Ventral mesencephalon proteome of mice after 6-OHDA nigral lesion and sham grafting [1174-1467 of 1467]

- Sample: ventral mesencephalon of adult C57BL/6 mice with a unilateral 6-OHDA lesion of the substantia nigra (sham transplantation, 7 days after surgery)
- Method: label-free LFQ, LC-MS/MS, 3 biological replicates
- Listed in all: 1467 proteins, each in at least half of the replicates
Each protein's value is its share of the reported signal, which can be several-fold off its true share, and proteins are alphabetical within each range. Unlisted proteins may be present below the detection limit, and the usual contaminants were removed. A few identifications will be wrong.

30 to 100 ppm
- Medium-chain specific acyl-CoA dehydrogenase, mitochondrial (Acadm)
- Long-chain-fatty-acid--CoA ligase 1 (Acsl1)
- Mitochondrial inner membrane m-AAA protease component AFG3L2 (Afg3l2)
- Arf-GAP with GTPase, ANK repeat and PH domain-containing protein 3 (Agap3)
- A-kinase anchor protein 5 (Akap5)
- Delta-aminolevulinic acid dehydratase (Alad)
- Aldehyde dehydrogenase family 3 member A2 (Aldh3a2)
- Coatomer subunit delta (Arcn1)
- PRA1 family protein 3 (Arl6ip5)
- Caytaxin (Atcay)
- Carbonic anhydrase 14 (Ca14)
- F-actin-capping protein subunit alpha-1 (Capza1)
- Caskin-1 (Caskin1)
- Cadherin-13 (Cdh13)
- Calcineurin B homologous protein 1 (Chp1)
- Clusterin (Clu)
- Ubiquinone biosynthesis protein COQ9, mitochondrial (Coq9)
- Carboxypeptidase E (Cpe)
- Cystatin-B (Cstb)
- Catenin delta-2 (Ctnnd2)
- Cytoglobin (Cygb)
- Serine/threonine-protein kinase DCLK1 (Dclk1)
- Ethylmalonyl-CoA decarboxylase (Echdc1)
- Enoyl-CoA delta isomerase 2 (Eci2)
- Eukaryotic translation initiation factor 2 subunit 3, X-linked (Eif2s3x/Eif2s3y)
- Eukaryotic translation initiation factor 3 subunit I (Eif3i)
- ELAV-like protein 2 (Elavl2/Elavl4)
- Guanine nucleotide-binding protein G(I)/G(S)/G(O) subunit gamma-12 (Gng12)
- Hyaluronan and proteoglycan link protein 2 (Hapln2)
- Hyaluronan and proteoglycan link protein 4 (Hapln4)
- Peroxisomal multifunctional enzyme type 2 (Hsd17b4)
- Heat shock 70 kDa protein 1A (Hspa1a/Hspa1b)
- Inositol polyphosphate-4-phosphatase type I A (Inpp4a)
- MAP kinase-activating death domain protein (Madd)
- Microtubule-associated serine/threonine-protein kinase 1 (Mast1)
- Methylcrotonoyl-CoA carboxylase subunit alpha, mitochondrial (Mccc1)
- Mitochondrial pyruvate carrier 1 (Mpc1)
- NADH-ubiquinone oxidoreductase chain 2 (mt-Nd2)
- Metaxin-1 (Mtx1)
- Nucleolar protein 3 (Nol3)
- Neurexin-1 (Nrxn1)
- 5'(3')-deoxyribonucleotidase, cytosolic type (Nt5c)
- Diphosphoinositol polyphosphate phosphohydrolase 3-beta (Nudt11/Nudt10)
- OCIA domain-containing protein 1 (Ociad1)
- Serine/threonine-protein kinase PAK 3 (Pak3)
- Proenkephalin-A (Penk)
- Phosphatidylinositol-binding clathrin assembly protein (Picalm)
- 5'-3' exonuclease PLD3 (Pld3)
- 26S proteasome regulatory subunit 6A (Psmc3)
- 26S proteasome regulatory subunit 6B (Psmc4)
- 26S proteasome non-ATPase regulatory subunit 14 (Psmd14)
- Ras-related protein Rab-8B (Rab8b)
- Regulator of microtubule dynamics protein 3 (Rmdn3)
- Large ribosomal subunit protein eL13 (Rpl13)
- Large ribosomal subunit protein eL27 (Rpl27)
- Small ribosomal subunit protein eS10 (Rps10)
- Band 3 anion transport protein (Slc4a1)
- Large neutral amino acids transporter small subunit 1 (Slc7a5)
- STE20-like serine/threonine-protein kinase (Slk)
- Gamma-synuclein (Sncg)
- Sorting nexin-12 (Snx12)
- Synapsin-3 (Syn3)
- Nesprin-1 (Syne1)
- TBC1 domain family member 24 (Tbc1d24)
- Thioredoxin-related transmembrane protein 2 (Tmx2)
- Target of Myb1 membrane trafficking protein (Tom1)
- Translin-associated protein X (Tsnax)
- Ubiquitin-conjugating enzyme E2 K (Ube2k)
- Y-box-binding protein 1 (Ybx1)
- Synaptobrevin homolog YKT6 (Ykt6)

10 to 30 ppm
- Iron-sulfur clusters transporter ABCB7, mitochondrial (Abcb7)
- ATP-binding cassette sub-family E member 1 (Abce1)
- Putative protein-lysine deacylase ABHD14B (Abhd14b)
- Actin-binding LIM protein 2 (Ablim2)
- Complex I assembly factor ACAD9, mitochondrial (Acad9)
- Short/branched chain specific acyl-CoA dehydrogenase, mitochondrial (Acadsb)
- Aggrecan core protein (Acan)
- Cytoplasmic aconitate hydratase (Aco1)
- Fatty acid CoA ligase Acsl3 (Acsl3)
- Actin-related protein 10 (Actr10)
- Aminoacylase-1 (Acy1)
- Adhesion G protein-coupled receptor L1 (Adgrl1)
- Adipose-secreted signaling protein (Adissp)
- 1-acyl-sn-glycerol-3-phosphate acyltransferase gamma (Agpat3)
- Aminoacyl tRNA synthase complex-interacting multifunctional protein 2 (Aimp2)
- AMP deaminase 2 (Ampd2)
- Annexin A3 (Anxa3)
- Annexin A7 (Anxa7)
- AP-1 complex subunit mu-1 (Ap1m1)
- Apoptosis inhibitor 5 (Api5)
- MICOS complex subunit Mic27 (Apool)
- DCC-interacting protein 13-alpha (Appl1)
- Arfaptin-2 (Arfip2)
- Rho GDP-dissociation inhibitor 2 (Arhgdib)
- ADP-ribosylation factor-like protein 8B (Arl8b)
- Asparagine synthetase [glutamine-hydrolyzing] (Asns)
- V-type proton ATPase subunit S1 (Atp6ap1)
- Large proline-rich protein BAG6 (Bag6)
- Phospholipid transfer protein C2CD2L (C2cd2l)
- Complement C3 (C3)
- Caveolae-associated protein 1 (Cavin1)
- Cytidine deaminase (Cda)
- Charged multivesicular body protein 6 (Chmp6)
- Anamorsin (Ciapin1)
- CAP-Gly domain-containing linker protein 1 (Clip1)
- CAP-Gly domain-containing linker protein 2 (Clip2)
- Putative lipid scramblase CLPTM1 (Clptm1)
- CCHC-type zinc finger nucleic acid binding protein (Cnbp)
- Calponin-3 (Cnn3)
- Cannabinoid receptor 1 (Cnr1)
- Coatomer subunit beta (Copb1)
- Coatomer subunit beta' (Copb2)
- Coatomer subunit gamma-1 (Copg1)
- Coronin-2A (Coro2a)
- Catenin alpha-1 (Ctnna1)
- Cullin-2 (Cul2)
- Cytoplasmic FMR1-interacting protein 1 (Cyfip1)
- CYFIP-related Rac1 interactor A (Cyria)
- Dystroglycan 1 (Dag1)
- Density-regulated protein (Denr)
- Dehydrogenase/reductase SDR family member 1 (Dhrs1)
- Dematin (Dmtn)
- DnaJ homolog subfamily C member 11 (Dnajc11)
- Protein dpy-30 homolog (Dpy30)
- Protein EFR3 homolog B (Efr3b)
- Eukaryotic translation initiation factor 3 subunit B (Eif3b)
- Eukaryotic translation initiation factor 3 subunit E (Eif3e)
- Eukaryotic translation initiation factor 3 subunit J-A (Eif3j1/Eif3j2)
- Eukaryotic translation initiation factor 5 (Eif5)
- ELAV-like protein 1 (Elavl1)
- ER membrane protein complex subunit 1 (Emc1)
- Enolase-phosphatase E1 (Enoph1)
- Endoplasmic reticulum resident protein 29 (Erp29)
- Nuclease EXOG, mitochondrial (Exog)
- FAS-associated factor 2 (Faf2)
- Protein FAM98B (Fam98b)
- FERM, ARHGEF and pleckstrin domain-containing protein 1 (Farp1)
- Phenylalanine--tRNA ligase beta subunit (Farsb)
- Farnesyl pyrophosphate synthase (Fdps)
- Ferrochelatase, mitochondrial (Fech)
- Fibrinogen gamma chain (Fgg)
- Protein farnesyltransferase/geranylgeranyltransferase type-1 subunit alpha (Fnta)
- Gamma-aminobutyric acid receptor subunit gamma-2 (Gabrg2)
- Guanidinoacetate N-methyltransferase (Gamt)
- ARF GTPase-activating protein GIT1 (Git1)
- G protein-regulated inducer of neurite outgrowth 1 (Gprin1)
- Metabotropic glutamate receptor 3 (Grm3)
- Glycogen synthase kinase-3 alpha (Gsk3a)
- Glutathione reductase, mitochondrial (Gsr)
- Potassium/sodium hyperpolarization-activated cyclic nucleotide-gated channel 2 (Hcn2)
- Hepatoma-derived growth factor (Hdgf)
- Hepatoma-derived growth factor-related protein 3 (Hdgfl3)
- Hydroxymethylglutaryl-CoA lyase, mitochondrial (Hmgcl)
- Homer protein homolog 1 (Homer1)
- Protein Hook homolog 3 (Hook3)
- E3 ubiquitin-protein ligase HUWE1 (Huwe1)
- Hyccin 2 (Hycc2)
- Insulin-degrading enzyme (Ide)
- Importin-9 (Ipo9)
- T-cell immunomodulatory protein (Itfg1)
- Intersectin-1 (Itsn1)
- Importin subunit alpha-4 (Kpna3)
- Importin subunit alpha-3 (Kpna4)
- Laminin subunit beta-2 (Lamb2)
- Lysosome-associated membrane glycoprotein 1 (Lamp1)
- Leucine--tRNA ligase, cytoplasmic (Lars1)
- Plastin-2 (Lcp1)
- Lethal(2) giant larvae protein homolog 1 (Llgl1)
- Prolow-density lipoprotein receptor-related protein 1 (Lrp1)
- Leucine-rich repeat-containing protein 47 (Lrrc47)
- Leucine-rich repeat-containing protein 57 (Lrrc57)
- Leucine-rich repeat-containing protein 59 (Lrrc59)
- Dual specificity mitogen-activated protein kinase kinase 2 (Map2k2)
- Mitogen-activated protein kinase 10 (Mapk10)
- C-Jun-amino-terminal kinase-interacting protein 3 (Mapk8ip3)
- Methionine adenosyltransferase 2 subunit beta (Mat2b)
- NADP-dependent malic enzyme, mitochondrial (Me3)
- Enoyl-[acyl-carrier-protein] reductase, mitochondrial (Mecr)
- Methyltransferase-like 26 (Mettl26)
- MICOS complex subunit MIC13 (Micos13)
- Malectin (Mlec)
- MOB-like protein phocein (Mob4)
- MAGUK p55 subfamily member 2 (Mpp2)
- S-methyl-5'-thioadenosine phosphorylase (Mtap)
- NAD kinase 2, mitochondrial (Nadk2)
- Nicotinamide phosphoribosyltransferase (Nampt)
- Neurocan core protein (Ncan)
- NCK-interacting protein with SH3 domain (Nckipsd)
- NADH dehydrogenase [ubiquinone] 1 alpha subcomplex assembly factor 2 (Ndufaf2)
- NADH dehydrogenase [ubiquinone] 1 beta subcomplex subunit 2, mitochondrial (Ndufb2)
- Deaminated glutathione amidase (Nit1)
- Omega-amidase NIT2 (Nit2)
- Nucleoside diphosphate kinase B (Nme2)
- Nucleobindin-1 (Nucb1)
- UDP-N-acetylglucosamine--peptide N-acetylglucosaminyltransferase 110 kDa subunit (Ogt)
- Optic atrophy 3 protein homolog (Opa3)
- Opalin (Opalin)
- Oxysterol-binding protein 1 (Osbp)
- PDZ and LIM domain protein 1 (Pdlim1)
- Prefoldin subunit 5 (Pfdn5)
- Perilipin-3 (Plin3)
- NADPH--cytochrome P450 reductase (Por)
- Protein phosphatase 1F (Ppm1f)
- cAMP-dependent protein kinase type I-alpha regulatory subunit (Prkar1a)
- cAMP-dependent protein kinase type I-beta regulatory subunit (Prkar1b)
- Glucosidase 2 subunit beta (Prkcsh)
- Interferon-inducible double-stranded RNA-dependent protein kinase activator A (Prkra)
- Pre-mRNA-processing-splicing factor 8 (Prpf8)
- 26S proteasome non-ATPase regulatory subunit 12 (Psmd12)
- 26S proteasome non-ATPase regulatory subunit 3 (Psmd3)
- 26S proteasome non-ATPase regulatory subunit 6 (Psmd6)
- 26S proteasome non-ATPase regulatory subunit 7 (Psmd7)
- 26S proteasome non-ATPase regulatory subunit 8 (Psmd8)
- Paraspeckle component 1 (Pspc1)
- Prostaglandin E synthase 2 (Ptges2)
- Phosphatidylglycerophosphatase and protein-tyrosine phosphatase 1 (Ptpmt1)
- Tyrosine-protein phosphatase non-receptor type 5 (Ptpn5)
- Receptor-type tyrosine-protein phosphatase delta (Ptprd)
- Uncharacterized protein C1orf198 homolog (Q8C3W1)
- Rab3 GTPase-activating protein non-catalytic subunit (Rab3gap2)
- Rab GTPase-binding effector protein 1 (Rabep1)
- Rap guanine nucleotide exchange factor 4 (Rapgef4)
- RAB11-binding protein RELCH (Relch)
- RING finger protein 214 (Rnf214)
- Dolichyl-diphosphooligosaccharide--protein glycosyltransferase subunit 1 (Rpn1)
- Scaffold attachment factor B1 (Safb)
- Small COPII coat GTPase SAR1B (Sar1b)
- Myotubularin-related protein 5 (Sbf1)
- Secretory carrier-associated membrane protein 3 (Scamp3)
- Protein transport protein Sec23A (Sec23a)
- Alpha-1-antitrypsin 1-2 (Serpina1b)
- Serpin B6 (Serpinb6)
- Mitochondrial adenyl nucleotide antiporter SLC25A25 (Slc25a25)
- Mitochondrial outer membrane protein SLC25A46 (Slc25a46)
- Sodium-driven chloride bicarbonate exchanger (Slc4a10)
- Syntaphilin (Snph)
- Small nuclear ribonucleoprotein-associated protein B (Snrpb/Snrpn)
- Sorting nexin-4 (Snx4)
- Sorting nexin-5 (Snx5)
- SPARC-like protein 1 (Sparcl1)
- Protein stum homolog (Stum)
- Syntaxin-16 (Stx16)
- Syntaxin-binding protein 3 (Stxbp3)
- Surfeit locus protein 4 (Surf4)
- Synaptojanin-2-binding protein (Synj2bp)
- Synaptotagmin-7 (Syt7)
- Threonine--tRNA ligase 1, cytoplasmic (Tars1)
- Tubulin-folding cofactor B (Tbcb)
- Fructose-2,6-bisphosphatase TIGAR (Tigar)
- Mitochondrial import inner membrane translocase subunit TIM44 (Timm44)
- Tight junction protein 2 (Tjp2)
- Transmembrane emp24 domain-containing protein 9 (Tmed9)
- Transmembrane protein 33 (Tmem33)
- Transmembrane protein 65 (Tmem65)
- Lamina-associated polypeptide 2, isoforms beta/delta/epsilon/gamma (Tmpo)
- Protein disulfide-isomerase TMX3 (Tmx3)
- Transportin-2 (Tnpo2/Tnpo1)
- Mitochondrial import receptor subunit TOM34 (Tomm34)
- Mitochondrial import receptor subunit TOM40 homolog (Tomm40)
- Tropomyosin beta chain (Tpm2)
- Tumor protein p63-regulated gene 1-like protein (Tprg1l)
- TNF receptor-associated factor 3 (Traf3)
- Heat shock protein 75 kDa, mitochondrial (Trap1)
- Tripartite motif-containing protein 3 (Trim3)
- Thioredoxin domain-containing protein 5 (Txndc5)
- NEDD8-activating enzyme E1 catalytic subunit (Uba3)
- Ubiquitin-like modifier-activating enzyme 5 (Uba5)
- Ubiquitin-protein ligase E3A (Ube3a)
- Ubiquitin carboxyl-terminal hydrolase 46 (Usp46)
- Ubiquitin carboxyl-terminal hydrolase 7 (Usp7)
- Vesicle-associated membrane protein 3 (Vamp3)
- Vacuolar protein sorting-associated protein 45 (Vps45)
- Actin-binding protein WASF3 (Wasf3)
- WD repeat-containing protein 47 (Wdr47)
- Wolframin (Wfs1)
- Xaa-Pro aminopeptidase 1 (Xpnpep1)

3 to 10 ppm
- Acyl-coenzyme A thioesterase 2, mitochondrial (Acot2/Acot1)
- APC membrane recruitment protein 2 (Amer2)
- Adipocyte plasma membrane-associated protein (Apmap)
- Mitochondrial chaperone BCS1 (Bcs1l)
- Clathrin interactor 1 (Clint1)
- Cytoplasmic polyadenylation element-binding protein 2 (Cpeb2/Cpeb3)
- Eukaryotic translation initiation factor 3 subunit H (Eif3h)
- ER membrane protein complex subunit 2 (Emc2)
- Cyclin-G-associated kinase (Gak)
- Beta-adrenergic receptor kinase 1 (Grk2)
- Importin-4 (Ipo4)
- Serine/threonine-protein phosphatase 6 catalytic subunit (Ppp6c)
- Exopolyphosphatase PRUNE1 (Prune1)
- Polypyrimidine tract-binding protein 1 (Ptbp1/Ptbp3)
- Large neutral amino acids transporter small subunit 2 (Slc7a8)
- Transmembrane protein 163 (Tmem163)

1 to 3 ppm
- IQ motif and SEC7 domain-containing protein 3 (Iqsec3)
- Regulator of G-protein signaling 10 (Rgs10)